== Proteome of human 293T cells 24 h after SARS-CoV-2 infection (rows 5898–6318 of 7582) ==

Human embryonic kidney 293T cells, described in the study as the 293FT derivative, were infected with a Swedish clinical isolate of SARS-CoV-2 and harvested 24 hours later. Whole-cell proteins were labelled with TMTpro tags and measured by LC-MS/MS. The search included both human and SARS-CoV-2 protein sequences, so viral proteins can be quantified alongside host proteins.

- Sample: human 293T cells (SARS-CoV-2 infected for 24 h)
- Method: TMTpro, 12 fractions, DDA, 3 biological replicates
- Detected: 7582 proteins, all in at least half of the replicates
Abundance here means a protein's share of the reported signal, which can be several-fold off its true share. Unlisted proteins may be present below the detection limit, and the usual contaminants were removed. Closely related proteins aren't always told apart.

symbol	accession	name	abundance (ppm)
ASXL2	Q76L83	Putative Polycomb group protein ASXL2	4
RBL1	P28749	Retinoblastoma-like protein 1	4
GPATCH2	Q9NW75	G patch domain-containing protein 2	4
NHEJ1	Q9H9Q4	Non-homologous end-joining factor 1	4
NARF	Q9UHQ1	Nuclear prelamin A recognition factor	4
LGALSL	Q3ZCW2	Galectin-related protein	4
OAS3	Q9Y6K5	2'-5'-oligoadenylate synthase 3	4
PJA2	O43164	E3 ubiquitin-protein ligase Praja-2	3.9
UGGT2	Q9NYU1	UDP-glucose:glycoprotein glucosyltransferase 2	3.9
WASF3	Q9UPY6	Actin-binding protein WASF3	3.9
EPB41L1	Q9H4G0	Band 4.1-like protein 1	3.9
AHDC1	Q5TGY3	Transcription factor Gibbin	3.9
SEZ6L2	Q6UXD5	Seizure 6-like protein 2	3.9
BSDC1	Q9NW68	BSD domain-containing protein 1	3.9
USP54	Q70EL1	Ubiquitin carboxyl-terminal hydrolase 54	3.9
TOMM40L	Q969M1	Mitochondrial import receptor subunit TOM40B	3.9
CARMIL2	Q6F5E8	Capping protein, Arp2/3 and myosin-I linker protein 2	3.9
UBL7	Q96S82	Ubiquitin-like protein 7	3.9
LCP1	P13796	Plastin-2	3.9
RIMOC1	A6NDU8	RAB7A-interacting MON1-CCZ1 complex subunit 1	3.9
FAM241A	Q8N8J7	Uncharacterized protein FAM241A	3.9
TMUB2	Q71RG4	Transmembrane and ubiquitin-like domain-containing protein 2	3.9
TPD52L1	Q16890	Tumor protein D53	3.9
PAN3	Q58A45	PAN2-PAN3 deadenylation complex subunit PAN3	3.9
CENPT	Q96BT3	Centromere protein T	3.9
MSRA	Q9UJ68	Mitochondrial peptide methionine sulfoxide reductase	3.9
PRSS3	P35030	Trypsin-3	3.9
TTC31	Q49AM3	Tetratricopeptide repeat protein 31	3.9
PLEKHM2	Q8IWE5	Pleckstrin homology domain-containing family M member 2	3.9
PLA2G12A	Q9BZM1	Group XIIA secretory phospholipase A2	3.8
SLC29A3	Q9BZD2	Equilibrative nucleoside transporter 3	3.8
TRIM41	Q8WV44	E3 ubiquitin-protein ligase TRIM41	3.8
ACTBL2	Q562R1	Beta-actin-like protein 2	3.8
ZBTB48	P10074	Zinc finger and BTB domain-containing protein 48	3.8
TRAF4	Q9BUZ4	TNF receptor-associated factor 4	3.8
RSRC1	Q96IZ7	Serine/Arginine-related protein 53	3.8
HMG20B	Q9P0W2	SWI/SNF-related matrix-associated actin-dependent regulator of chromatin subfamily E member 1-related	3.8
G6PC3	Q9BUM1	Glucose-6-phosphatase 3	3.8
PLPP6	Q8IY26	Polyisoprenoid diphosphate/phosphate phosphohydrolase PLPP6	3.8
WWP2	O00308	NEDD4-like E3 ubiquitin-protein ligase WWP2	3.8
B4GALT7	Q9UBV7	Beta-1,4-galactosyltransferase 7	3.8
GSTM4	Q03013	Glutathione S-transferase Mu 4	3.8
RASSF1	Q9NS23	Ras association domain-containing protein 1	3.8
CDR2L	Q86X02	Cerebellar degeneration-related protein 2-like	3.8
CASKIN2	Q8WXE0	Caskin-2	3.8
RASSF8	Q8NHQ8	Ras association domain-containing protein 8	3.8
GORASP1	Q9BQQ3	Golgi reassembly-stacking protein 1	3.8
HERC1	Q15751	Probable E3 ubiquitin-protein ligase HERC1	3.8
UGT8	Q16880	2-hydroxyacylsphingosine 1-beta-galactosyltransferase	3.8
MAPK7	Q13164	Mitogen-activated protein kinase 7	3.8
NR2C2	P49116	Nuclear receptor subfamily 2 group C member 2	3.7
JAG1	P78504	Protein jagged-1	3.7
SEPTIN3	Q9UH03	Neuronal-specific septin-3	3.7
METAP1D	Q6UB28	Methionine aminopeptidase 1D, mitochondrial	3.7
FKBPL	Q9UIM3	FK506-binding protein-like	3.7
TERF1	P54274	Telomeric repeat-binding factor 1	3.7
MPZL1	O95297	Myelin protein zero-like protein 1	3.7
SLC35E1	Q96K37	Solute carrier family 35 member E1	3.7
HELZ2	Q9BYK8	3'-5' exoribonuclease HELZ2	3.7
RHBDD2	Q6NTF9	Rhomboid domain-containing protein 2	3.7
RPS4Y1	P22090	Small ribosomal subunit protein eS4, Y isoform 1	3.7
DONSON	Q9NYP3	Protein downstream neighbor of Son	3.7
VPS26C	O14972	Vacuolar protein sorting-associated protein 26C	3.7
DNMBP	Q6XZF7	Dynamin-binding protein	3.7
TARS3	A2RTX5	Threonine--tRNA ligase 2, cytoplasmic	3.7
CBR3	O75828	Carbonyl reductase [NADPH] 3	3.7
GON4L	Q3T8J9	GON-4-like protein	3.7
KBTBD4	Q9NVX7	Kelch repeat and BTB domain-containing protein 4	3.7
SIPA1	Q96FS4	Signal-induced proliferation-associated protein 1	3.7
PIGO	Q8TEQ8	GPI ethanolamine phosphate transferase 3, catalytic subunit	3.7
ABHD3	Q8WU67	Phospholipase ABHD3	3.7
WASHC2C	Q9Y4E1	WASH complex subunit 2C	3.7
ACTR1B	P42025	Beta-centractin	3.7
IGSF8	Q969P0	Immunoglobulin superfamily member 8	3.7
SPOP	O43791	Speckle-type POZ protein	3.7
KBTBD2	Q8IY47	Kelch repeat and BTB domain-containing protein 2	3.7
WDR13	Q9H1Z4	WD repeat-containing protein 13	3.7
CADM4	Q8NFZ8	Cell adhesion molecule 4	3.7
CAV1	Q03135	Caveolin-1	3.7
SGPP1	Q9BX95	Sphingosine-1-phosphate phosphatase 1	3.7
NOMO1	Q15155	BOS complex subunit NOMO1	3.7
ZBTB8OS	Q8IWT0	Protein archease	3.7
DLGAP4	Q9Y2H0	Disks large-associated protein 4	3.6
SAYSD1	Q9NPB0	SAYSvFN domain-containing protein 1	3.6
MFSD8	Q8NHS3	Major facilitator superfamily domain-containing protein 8	3.6
SYNE3	Q6ZMZ3	Nesprin-3	3.6
RFFL	Q8WZ73	E3 ubiquitin-protein ligase rififylin	3.6
MT-ND4	P03905	NADH-ubiquinone oxidoreductase chain 4	3.6
CLSTN1	O94985	Calsyntenin-1	3.6
LYSMD3	Q7Z3D4	LysM and putative peptidoglycan-binding domain-containing protein 3	3.6
PRDM15	P57071	PR domain zinc finger protein 15	3.6
APEX2	Q9UBZ4	DNA-(apurinic or apyrimidinic site) endonuclease 2	3.6
SEPHS2	Q99611	Selenide, water dikinase 2	3.6
PARVB	Q9HBI1	Beta-parvin	3.6
SLC1A4	P43007	Neutral amino acid transporter A	3.6
MON1B	Q7L1V2	Vacuolar fusion protein MON1 homolog B	3.6
TRIM56	Q9BRZ2	E3 ubiquitin-protein ligase TRIM56	3.6
STARD3NL	O95772	STARD3 N-terminal-like protein	3.6
RGPD8	O14715	RANBP2-like and GRIP domain-containing protein 8	3.6
KCMF1	Q9P0J7	E3 ubiquitin-protein ligase KCMF1	3.6
PCIF1	Q9H4Z3	mRNA (2'-O-methyladenosine-N(6)-)-methyltransferase	3.6
IFT56	A0AVF1	Intraflagellar transport protein 56	3.6
RNF126	Q9BV68	E3 ubiquitin-protein ligase RNF126	3.6
SH3KBP1	Q96B97	SH3 domain-containing kinase-binding protein 1	3.6
KAT5	Q92993	Histone acetyltransferase KAT5	3.6
TM7SF2	O76062	Delta(14)-sterol reductase TM7SF2	3.6
KDM2B	Q8NHM5	Lysine-specific demethylase 2B	3.6
RAPH1	Q70E73	Ras-associated and pleckstrin homology domains-containing protein 1	3.6
AVL9	Q8NBF6	Late secretory pathway protein AVL9 homolog	3.5
MYBPC2	Q14324	Myosin-binding protein C, fast-type	3.5
PUS3	Q9BZE2	tRNA pseudouridine(38/39) synthase	3.5
TRIM38	O00635	E3 ubiquitin-protein ligase TRIM38	3.5
ANKRD11	Q6UB99	Ankyrin repeat domain-containing protein 11	3.5
ERCC1	P07992	DNA excision repair protein ERCC-1	3.5
TACC2	O95359	Transforming acidic coiled-coil-containing protein 2	3.5
MOCS2	O96007	Molybdopterin synthase catalytic subunit	3.5
TAOK3	Q9H2K8	Serine/threonine-protein kinase TAO3	3.5
CCNY	Q8ND76	Cyclin-Y	3.5
RNF170	Q96K19	E3 ubiquitin-protein ligase RNF170	3.5
SLC12A6	Q9UHW9	Solute carrier family 12 member 6	3.5
IFT70B	Q8N4P2	Intraflagellar transport protein 70B	3.5
MSRB2	Q9Y3D2	Methionine-R-sulfoxide reductase B2, mitochondrial	3.5
RHOF	Q9HBH0	Rho-related GTP-binding protein RhoF	3.5
NRCAM	Q92823	Neuronal cell adhesion molecule	3.5
NPAT	Q14207	Protein NPAT	3.5
TGFBRAP1	Q8WUH2	Transforming growth factor-beta receptor-associated protein 1	3.4
TBCK	Q8TEA7	TBC domain-containing protein kinase-like protein	3.4
RNF141	Q8WVD5	RING finger protein 141	3.4
PNMA2	Q9UL42	Paraneoplastic antigen Ma2	3.4
TRIM9	Q9C026	E3 ubiquitin-protein ligase TRIM9	3.4
SERPING1	P05155	Plasma protease C1 inhibitor	3.4
SLC11A2	P49281	Natural resistance-associated macrophage protein 2	3.4
USF2	Q15853	Upstream stimulatory factor 2	3.4
ANKRD50	Q9ULJ7	Ankyrin repeat domain-containing protein 50	3.4
NCCRP1	Q6ZVX7	F-box only protein 50	3.4
MBOAT2	Q6ZWT7	Membrane-bound glycerophospholipid O-acyltransferase 2	3.4
ARRB2	P32121	Beta-arrestin-2	3.4
PRKAA2	P54646	5'-AMP-activated protein kinase catalytic subunit alpha-2	3.4
PTPN3	P26045	Tyrosine-protein phosphatase non-receptor type 3	3.4
DNAJB9	Q9UBS3	DnaJ homolog subfamily B member 9	3.4
BAP1	Q92560	Ubiquitin carboxyl-terminal hydrolase BAP1	3.4
TRIM65	Q6PJ69	E3 ubiquitin-protein ligase TRIM65	3.4
ODF2	Q5BJF6	Outer dense fiber protein 2	3.4
RELN	P78509	Reelin	3.4
MAP3K4	Q9Y6R4	Mitogen-activated protein kinase kinase kinase 4	3.4
STXBP5	Q5T5C0	Syntaxin-binding protein 5	3.4
VASN	Q6EMK4	Vasorin	3.4
LIN54	Q6MZP7	Protein lin-54 homolog	3.4
MLLT1	Q03111	Protein ENL	3.4
NR2F2	P24468	COUP transcription factor 2	3.4
NUDT10	Q8NFP7	Diphosphoinositol polyphosphate phosphohydrolase 3-alpha	3.4
ENDOD1	O94919	Endonuclease domain-containing 1 protein	3.4
P2RX4	Q99571	P2X purinoceptor 4	3.4
ZBTB14	O43829	Zinc finger and BTB domain-containing protein 14	3.4
CDK10	Q15131	Cyclin-dependent kinase 10	3.4
NFKBIB	Q15653	NF-kappa-B inhibitor beta	3.3
BPGM	P07738	Bisphosphoglycerate mutase	3.3
VPS13D	Q5THJ4	Intermembrane lipid transfer protein VPS13D	3.3
CHCHD5	Q9BSY4	Coiled-coil-helix-coiled-coil-helix domain-containing protein 5	3.3
TNRC6A	Q8NDV7	Trinucleotide repeat-containing gene 6A protein	3.3
TMOD1	P28289	Tropomodulin-1	3.3
AGXT	P21549	Alanine--glyoxylate aminotransferase	3.3
GOLGA8A	A7E2F4	Golgin subfamily A member 8A	3.3
CLEC16A	Q2KHT3	Protein CLEC16A	3.3
CD44	P16070	CD44 antigen	3.3
NSMAF	Q92636	Protein FAN	3.3
C1GALT1	Q9NS00	Glycoprotein-N-acetylgalactosamine 3-beta-galactosyltransferase 1	3.3
EAPP	Q56P03	E2F-associated phosphoprotein	3.3
ZFHX3	Q15911	Zinc finger homeobox protein 3	3.3
PNMA1	Q8ND90	Paraneoplastic antigen Ma1	3.3
RUSC1	Q9BVN2	AP-4 complex accessory subunit RUSC1	3.3
PXK	Q7Z7A4	PX domain-containing protein kinase-like protein	3.3
CPM	P14384	Carboxypeptidase M	3.3
CRYBG3	Q68DQ2	Very large A-kinase anchor protein	3.3
HINT3	Q9NQE9	Adenosine 5'-monophosphoramidase HINT3	3.3
TMEM68	Q96MH6	DGAT1/2-independent enzyme synthesizing storage lipids	3.3
MAP9	Q49MG5	Microtubule-associated protein 9	3.3
LRCH4	O75427	Leucine-rich repeat and calponin homology domain-containing protein 4	3.3
AP3S2	P59780	AP-3 complex subunit sigma-2	3.3
BCL2L1	Q07817	Bcl-2-like protein 1	3.3
KRT19	P08727	Keratin, type I cytoskeletal 19	3.3
ARHGEF40	Q8TER5	Rho guanine nucleotide exchange factor 40	3.3
THTPA	Q9BU02	Thiamine-triphosphatase	3.3
UBE3D	Q7Z6J8	E3 ubiquitin-protein ligase E3D	3.3
SEMA4C	Q9C0C4	Semaphorin-4C	3.3
BRF1	Q92994	Transcription factor IIIB 90 kDa subunit	3.3
PHLDB1	Q86UU1	Pleckstrin homology-like domain family B member 1	3.3
TBC1D22B	Q9NU19	TBC1 domain family member 22B	3.3
POGLUT1	Q8NBL1	Protein O-glucosyltransferase 1	3.2
TGFBR2	P37173	TGF-beta receptor type-2	3.2
PROCR	Q9UNN8	Endothelial protein C receptor	3.2
MCM8	Q9UJA3	DNA helicase MCM8	3.2
PUSL1	Q8N0Z8	tRNA pseudouridine synthase-like 1	3.2
RAD51	Q06609	DNA repair protein RAD51 homolog 1	3.2
MEF2D	Q14814	Myocyte-specific enhancer factor 2D	3.2
MAPKAPK3	Q16644	MAP kinase-activated protein kinase 3	3.2
SLC25A16	P16260	Solute carrier family 25 member 16	3.2
DNM3	Q9UQ16	Dynamin-3	3.2
FASTKD1	Q53R41	FAST kinase domain-containing protein 1, mitochondrial	3.2
NADSYN1	Q6IA69	Glutamine-dependent NAD(+) synthetase	3.2
LAMC2	Q13753	Laminin subunit gamma-2	3.2
RAP2A	P10114	Ras-related protein Rap-2a	3.2
BRIP1	Q9BX63	Fanconi anemia group J protein	3.2
RAB39B	Q96DA2	Ras-related protein Rab-39B	3.2
ARHGAP29	Q52LW3	Rho GTPase-activating protein 29	3.2
NFATC2	Q13469	Nuclear factor of activated T-cells, cytoplasmic 2	3.2
FAM210B	Q96KR6	Protein FAM210B, mitochondrial	3.2
ZSCAN29	Q8IWY8	Zinc finger and SCAN domain-containing protein 29	3.2
ERF	P50548	ETS domain-containing transcription factor ERF	3.2
EFHD1	Q9BUP0	EF-hand domain-containing protein D1	3.2
DHDDS	Q86SQ9	Dehydrodolichyl diphosphate synthase complex subunit DHDDS	3.2
HOMER3	Q9NSC5	Homer protein homolog 3	3.2
DTNB	O60941	Dystrobrevin beta	3.2
TMEM181	Q9P2C4	Transmembrane protein 181	3.2
JUND	P17535	Transcription factor JunD	3.2
CEP97	Q8IW35	Centrosomal protein of 97 kDa	3.2
ZFAND5	O76080	AN1-type zinc finger protein 5	3.2
TMEM131L	A2VDJ0	Transmembrane protein 131-like	3.2
ZFYVE26	Q68DK2	Zinc finger FYVE domain-containing protein 26	3.2
GPC1	P35052	Glypican-1	3.2
CES3	Q6UWW8	Carboxylesterase 3	3.2
STX16	O14662	Syntaxin-16	3.2
CD99	P14209	CD99 antigen	3.1
LIG4	P49917	DNA ligase 4	3.1
SNX25	Q9H3E2	Sorting nexin-25	3.1
SNCB	Q16143	Beta-synuclein	3.1
MAPKAPK5	Q8IW41	MAP kinase-activated protein kinase 5	3.1
SEPSECS	Q9HD40	O-phosphoseryl-tRNA(Sec) selenium transferase	3.1
ING2	Q9H160	Inhibitor of growth protein 2	3.1
RCOR2	Q8IZ40	REST corepressor 2	3.1
RMI1	Q9H9A7	RecQ-mediated genome instability protein 1	3.1
FBXO2	Q9UK22	F-box only protein 2	3.1
TNIP1	Q15025	TNFAIP3-interacting protein 1	3.1
PLA2G4A	P47712	Cytosolic phospholipase A2	3.1
GATA6	Q92908	Transcription factor GATA-6	3.1
SH2B1	Q9NRF2	SH2B adapter protein 1	3.1
HIPK1	Q86Z02	Homeodomain-interacting protein kinase 1	3.1
UNC13B	O14795	Protein unc-13 homolog B	3.1
TBC1D20	Q96BZ9	TBC1 domain family member 20	3.1
KLB	Q86Z14	Beta-klotho	3.1
TUT1	Q9H6E5	Speckle targeted PIP5K1A-regulated poly(A) polymerase	3.1
SLC26A6	Q9BXS9	Solute carrier family 26 member 6	3.1
HOXA11	P31270	Homeobox protein Hox-A11	3.1
MTFMT	Q96DP5	Methionyl-tRNA formyltransferase, mitochondrial	3.1
RNASET2	O00584	Ribonuclease T2	3.1
ABHD17B	Q5VST6	Alpha/beta hydrolase domain-containing protein 17B	3.1
CD38	P28907	ADP-ribosyl cyclase/cyclic ADP-ribose hydrolase 1	3.1
LSM1	O15116	U6 snRNA-associated Sm-like protein LSm1	3.1
PLEKHA1	Q9HB21	Pleckstrin homology domain-containing family A member 1	3.1
POLR3K	Q9Y2Y1	DNA-directed RNA polymerase III subunit RPC10	3.1
VMA22	Q96NT0	Vacuolar ATPase assembly protein VMA22	3.1
KIAA1217	Q5T5P2	Sickle tail protein homolog	3.1
AKT1	P31749	RAC-alpha serine/threonine-protein kinase	3.1
GPBP1	Q86WP2	Vasculin	3.1
E2F5	Q15329	Transcription factor E2F5	3.1
C2CD2L	O14523	Phospholipid transfer protein C2CD2L	3.1
NDUFB8	O95169	NADH dehydrogenase [ubiquinone] 1 beta subcomplex subunit 8, mitochondrial	3.1
PLCH1	Q4KWH8	1-phosphatidylinositol 4,5-bisphosphate phosphodiesterase eta-1	3.1
PIKFYVE	Q9Y2I7	1-phosphatidylinositol 3-phosphate 5-kinase	3.1
RASSF7	Q02833	Ras association domain-containing protein 7	3.1
PPCDC	Q96CD2	Phosphopantothenoylcysteine decarboxylase	3.1
TSC22D1	Q15714	TSC22 domain family protein 1	3.1
SCAP	Q12770	Sterol regulatory element-binding protein cleavage-activating protein	3.1
RXRA	P19793	Retinoic acid receptor RXR-alpha	3.1
GK5	Q6ZS86	Glycerol kinase 5	3.1
GUCY1B1	Q02153	Guanylate cyclase soluble subunit beta-1	3.1
RAD9A	Q99638	Cell cycle checkpoint control protein RAD9A	3
MTFR1L	Q9H019	Mitochondrial fission regulator 1-like	3
POLE2	P56282	DNA polymerase epsilon subunit 2	3
LRRC14	Q15048	Leucine-rich repeat-containing protein 14	3
TJAP1	Q5JTD0	Tight junction-associated protein 1	3
SELENOK	Q9Y6D0	Selenoprotein K	3
SCNM1	Q9BWG6	Sodium channel modifier 1	3
JMJD4	Q9H9V9	2-oxoglutarate and iron-dependent oxygenase JMJD4	3
GTPBP2	Q9BX10	GTP-binding protein 2	3
JUN	P05412	Transcription factor Jun	3
ALG3	Q92685	Dol-P-Man:Man(5)GlcNAc(2)-PP-Dol alpha-1,3-mannosyltransferase	3
SPC24	Q8NBT2	Kinetochore protein Spc24	3
HAUS7	Q99871	HAUS augmin-like complex subunit 7	3
TMEM9B	Q9NQ34	Transmembrane protein 9B	3
KIF13A	Q9H1H9	Kinesin-like protein KIF13A	3
BRD9	Q9H8M2	Bromodomain-containing protein 9	3
SLC44A1	Q8WWI5	Choline transporter-like protein 1	3
MAFF	Q9ULX9	Transcription factor MafF	3
CIAO3	Q9H6Q4	Cytosolic iron-sulfur assembly component 3	3
DNM1	Q05193	Dynamin-1	3
A2ML1	A8K2U0	Alpha-2-macroglobulin-like protein 1	3
MTRF1	O75570	Peptide chain release factor 1, mitochondrial	3
UBE2L5	A0A1B0GUS4	Ubiquitin-conjugating enzyme E2 L5	3
OSBPL6	Q9BZF3	Oxysterol-binding protein-related protein 6	3
CYFIP2	Q96F07	Cytoplasmic FMR1-interacting protein 2	3
ZC3H3	Q8IXZ2	Zinc finger CCCH domain-containing protein 3	3
PCSK6	P29122	Proprotein convertase subtilisin/kexin type 6	3
EML3	Q32P44	Echinoderm microtubule-associated protein-like 3	3
UBIAD1	Q9Y5Z9	UbiA prenyltransferase domain-containing protein 1	3
TPBG	Q13641	Trophoblast glycoprotein	3
SLC25A21	Q9BQT8	Mitochondrial 2-oxodicarboxylate carrier	2.9
AKAP11	Q9UKA4	A-kinase anchor protein 11	2.9
TADA1	Q96BN2	Transcriptional adapter 1	2.9
LDLR	P01130	Low-density lipoprotein receptor	2.9
RETREG2	Q8NC44	Reticulophagy regulator 2	2.9
NFIC	P08651	Nuclear factor 1 C-type	2.9
PTOV1	Q86YD1	Prostate tumor-overexpressed gene 1 protein	2.9
GJC1	P36383	Gap junction gamma-1 protein	2.9
E2F6	O75461	Transcription factor E2F6	2.9
PACS1	Q6VY07	Phosphofurin acidic cluster sorting protein 1	2.9
EPHA4	P54764	Ephrin type-A receptor 4	2.9
NOTCH3	Q9UM47	Neurogenic locus notch homolog protein 3	2.9
SLC43A1	O75387	Large neutral amino acids transporter small subunit 3	2.9
ARB2A	Q8WUF8	Cotranscriptional regulator ARB2A	2.9
POLE4	Q9NR33	DNA polymerase epsilon subunit 4	2.9
PRNP	P04156	Major prion protein	2.9
NCK2	O43639	Cytoplasmic protein NCK2	2.9
TRAPPC13	A5PLN9	Trafficking protein particle complex subunit 13	2.9
ZNF740	Q8NDX6	Zinc finger protein 740	2.9
SELENOT	P62341	Thioredoxin reductase-like selenoprotein T	2.9
SLC27A3	Q5K4L6	Long-chain fatty acid transport protein 3	2.9
PPM1L	Q5SGD2	Protein phosphatase 1L	2.9
RNF220	Q5VTB9	E3 ubiquitin-protein ligase RNF220	2.9
FHIP1B	Q8N612	FHF complex subunit HOOK-interacting protein 1B	2.9
MRTFA	Q969V6	Myocardin-related transcription factor A	2.9
HYCC1	Q9BYI3	Hyccin	2.9
ABHD15	Q6UXT9	Protein ABHD15	2.9
GDAP2	Q9NXN4	Ganglioside-induced differentiation-associated protein 2	2.9
COX18	Q8N8Q8	Cytochrome c oxidase assembly protein COX18, mitochondrial	2.9
SORBS1	Q9BX66	Sorbin and SH3 domain-containing protein 1	2.8
ASNSD1	Q9NWL6	Asparagine synthetase domain-containing protein 1	2.8
RMDN2	Q96LZ7	Regulator of microtubule dynamics protein 2	2.8
PDCD7	Q8N8D1	Programmed cell death protein 7	2.8
FBXW8	Q8N3Y1	F-box/WD repeat-containing protein 8	2.8
ZNF711	Q9Y462	Zinc finger protein 711	2.8
POLR3H	Q9Y535	DNA-directed RNA polymerase III subunit RPC8	2.8
CRMP1	Q14194	Dihydropyrimidinase-related protein 1	2.8
ANTKMT	Q9BQD7	Adenine nucleotide translocase lysine N-methyltransferase	2.8
RAC3	P60763	Ras-related C3 botulinum toxin substrate 3	2.8
DNAH10	Q8IVF4	Dynein axonemal heavy chain 10	2.8
PPFIA3	O75145	Liprin-alpha-3	2.8
TBPL1	P62380	TATA box-binding protein-like 1	2.8
SREK1IP1	Q8N9Q2	Protein SREK1IP1	2.8
INPP5F	Q9Y2H2	Phosphatidylinositide phosphatase SAC2	2.8
SREBF1	P36956	Sterol regulatory element-binding protein 1	2.8
SOS1	Q07889	Son of sevenless homolog 1	2.8
CASZ1	Q86V15	Zinc finger protein castor homolog 1	2.8
BRAF	P15056	Serine/threonine-protein kinase B-raf	2.8
CREB1	P16220	Cyclic AMP-responsive element-binding protein 1	2.8
MADD	Q8WXG6	MAP kinase-activating death domain protein	2.8
DOCK9	Q9BZ29	Dedicator of cytokinesis protein 9	2.8
PMS2	P54278	Mismatch repair endonuclease PMS2	2.8
ACVR1B	P36896	Activin receptor type-1B	2.8
PLD6	Q8N2A8	Mitochondrial cardiolipin hydrolase	2.8
ACTR3B	Q9P1U1	Actin-related protein 3B	2.8
SGCE	O43556	Epsilon-sarcoglycan	2.8
CRY2	Q49AN0	Cryptochrome-2	2.8
UPRT	Q96BW1	Uracil phosphoribosyltransferase homolog	2.8
GATAD1	Q8WUU5	GATA zinc finger domain-containing protein 1	2.8
PDE8A	O60658	High affinity cAMP-specific and IBMX-insensitive 3',5'-cyclic phosphodiesterase 8A	2.8
ZFAND1	Q8TCF1	AN1-type zinc finger protein 1	2.8
ZDHHC20	Q5W0Z9	Palmitoyltransferase ZDHHC20	2.8
NEO1	Q92859	Neogenin	2.8
SQOR	Q9Y6N5	Sulfide:quinone oxidoreductase, mitochondrial	2.8
VPS8	Q8N3P4	Vacuolar protein sorting-associated protein 8 homolog	2.8
FOXA1	P55317	Hepatocyte nuclear factor 3-alpha	2.8
EXT1	Q16394	Exostosin-1	2.8
DMXL2	Q8TDJ6	DmX-like protein 2	2.8
R3HCC1L	Q7Z5L2	Coiled-coil domain-containing protein R3HCC1L	2.8
LRP5	O75197	Low-density lipoprotein receptor-related protein 5	2.8
CENPS	Q8N2Z9	Centromere protein S	2.8
ZDHHC18	Q9NUE0	Palmitoyltransferase ZDHHC18	2.8
PGPEP1	Q9NXJ5	Pyroglutamyl-peptidase 1	2.7
SNAPIN	O95295	SNARE-associated protein Snapin	2.7
NR2F1	P10589	COUP transcription factor 1	2.7
MSANTD2	Q6P1R3	Myb/SANT-like DNA-binding domain-containing protein 2	2.7
CRACD	Q6ZU35	Capping protein-inhibiting regulator of actin dynamics	2.7
ALKBH4	Q9NXW9	Alpha-ketoglutarate-dependent dioxygenase alkB homolog 4	2.7
CCDC85C	A6NKD9	Coiled-coil domain-containing protein 85C	2.7
PBX1	P40424	Pre-B-cell leukemia transcription factor 1	2.7
CAMKK2	Q96RR4	Calcium/calmodulin-dependent protein kinase kinase 2	2.7
ZNF319	Q9P2F9	Zinc finger protein 319	2.7
CYB561A3	Q8NBI2	Lysosomal membrane ascorbate-dependent ferrireductase CYB561A3	2.7
DOLK	Q9UPQ8	Dolichol kinase	2.7
PAQR7	Q86WK9	Membrane progestin receptor alpha	2.7
SHROOM2	Q13796	Protein Shroom2	2.7
HSF2	Q03933	Heat shock factor protein 2	2.7
STK16	O75716	Serine/threonine-protein kinase 16	2.7
MRM2	Q9UI43	rRNA methyltransferase 2, mitochondrial	2.7
ZNF777	Q9ULD5	Zinc finger protein 777	2.7
ALS2	Q96Q42	Alsin	2.7
MMP14	P50281	Matrix metalloproteinase-14	2.7
FBXO44	Q9H4M3	F-box only protein 44	2.7
AMIGO2	Q86SJ2	Amphoterin-induced protein 2	2.7
AP1S3	Q96PC3	AP-1 complex subunit sigma-3	2.7
TMBIM1	Q969X1	Protein lifeguard 3	2.7
ASAP3	Q8TDY4	Arf-GAP with SH3 domain, ANK repeat and PH domain-containing protein 3	2.7
JCAD	Q9P266	Junctional cadherin 5-associated protein	2.7
ZNF275	Q9NSD4	Zinc finger protein 275	2.7
MMADHC	Q9H3L0	Cobalamin trafficking protein CblD	2.7
MANEA	Q5SRI9	Glycoprotein endo-alpha-1,2-mannosidase	2.7
RNF31	Q96EP0	E3 ubiquitin-protein ligase RNF31	2.7
FGD4	Q96M96	FYVE, RhoGEF and PH domain-containing protein 4	2.7
LYRM1	O43325	LYR motif-containing protein 1	2.7
MLST8	Q9BVC4	Target of rapamycin complex subunit LST8	2.7
C4A	P0C0L4	Complement C4-A	2.7
PRPF18	Q99633	Pre-mRNA-splicing factor 18	2.7
BCL2L12	Q9HB09	Bcl-2-like protein 12	2.7
TLCD4	Q96MV1	TLC domain-containing protein 4	2.7
PARP12	Q9H0J9	Protein mono-ADP-ribosyltransferase PARP12	2.6
UCK1	Q9HA47	Uridine-cytidine kinase 1	2.6
ARL13B	Q3SXY8	ADP-ribosylation factor-like protein 13B	2.6
GALC	P54803	Galactocerebrosidase	2.6
NCOA4	Q13772	Nuclear receptor coactivator 4	2.6
SKI	P12755	Ski oncogene	2.6
PGM2L1	Q6PCE3	Glucose 1,6-bisphosphate synthase	2.6
FBXO30	Q8TB52	F-box only protein 30	2.6
CCDC127	Q96BQ5	Coiled-coil domain-containing protein 127	2.6
EFNA1	P20827	Ephrin-A1	2.6
PPP2CB	P62714	Serine/threonine-protein phosphatase 2A catalytic subunit beta isoform	2.6
VHL	P40337	von Hippel-Lindau disease tumor suppressor	2.6
STXBP6	Q8NFX7	Syntaxin-binding protein 6	2.6
GMIP	Q9P107	GEM-interacting protein	2.6
DCAF6	Q58WW2	DDB1- and CUL4-associated factor 6	2.6
CHPF2	Q9P2E5	Chondroitin sulfate glucuronyltransferase	2.6